# Equus caballus Signal recognition particle 14 kDa protein (SRP14)

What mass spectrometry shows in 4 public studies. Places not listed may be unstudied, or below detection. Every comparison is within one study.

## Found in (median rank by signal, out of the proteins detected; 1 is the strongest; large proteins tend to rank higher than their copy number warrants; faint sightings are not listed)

  articular cartilage [rank 1300 of 3000 (1 study)]
  myofibroblasts [rank 2200 of 3200 (1 study)]
  common digital extensor tendon [rank 2600 of 3800 (1 study)]
  right atrium [rank 2900 of 4800 (1 study)]
  superficial digital flexor tendon [rank 3000 of 4600 (1 study)]
  right ventricle [rank 3100 of 4600 (1 study)]